## NGL1 – RNA exonuclease NGL1, Saccharomyces cerevisiae [Q08213]

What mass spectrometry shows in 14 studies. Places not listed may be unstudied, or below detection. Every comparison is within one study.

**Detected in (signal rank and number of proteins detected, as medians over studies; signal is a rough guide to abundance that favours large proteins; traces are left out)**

cultured cells: rank 2300 of 4000 (11 studies, middle half 2000 to 2400)

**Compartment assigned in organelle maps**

mitochondrion: yeast cells

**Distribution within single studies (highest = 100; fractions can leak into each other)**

fractions of cultured cells: 3,000 g pellet 100, 1,000 g pellet 81, 6,000 g pellet 22

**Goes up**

wild-type Saccharomyces cerevisiae cells grown in SCD medium; tunicamycin (4 h) vs untreated: 1.7-fold (n=4)
whole-cell homogenate of Saccharomyces cerevisiae (strain SSY122) cells grown in SCD medium; 2 ug/ml tunicamycin (3 h) vs untreated: 1.8-fold (n=3)

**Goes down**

mitochondria isolated from Saccharomyces cerevisiae YPH499 cells; 37 °C vs 23 °C in wild type: 2-fold (n=4)